== PEF1 (Uncharacterized protein), Gallus gallus ==

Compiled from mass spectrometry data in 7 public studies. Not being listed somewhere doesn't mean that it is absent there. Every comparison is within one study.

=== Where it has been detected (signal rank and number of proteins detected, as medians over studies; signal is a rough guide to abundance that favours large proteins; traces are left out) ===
* DT40 cells | #1700 of 5100 (2 studies, 1600 to 1900)
* midbrain | #2200 of 5800 (1 study)
* liver | #2200 of 5300 (1 study)
* brain | #3200 of 6300 (1 study)
* bursa of Fabricius (Gallus gallus with Reticuloendotheliosis virus) | #3200 of 5600 (1 study)
* chondrogenic micromass culture | #3900 of 5900 (1 study)

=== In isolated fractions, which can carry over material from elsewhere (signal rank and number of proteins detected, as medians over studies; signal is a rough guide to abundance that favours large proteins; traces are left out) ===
* DT40 cells, chromatin | #1400 of 5700 (1 study)

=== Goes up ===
* day 15 vs day 1 of chondrogenic culture [chondrogenic micromass cultures from chicken embryonic limb bud chondroprogenitor cells]: 2-fold (n=3)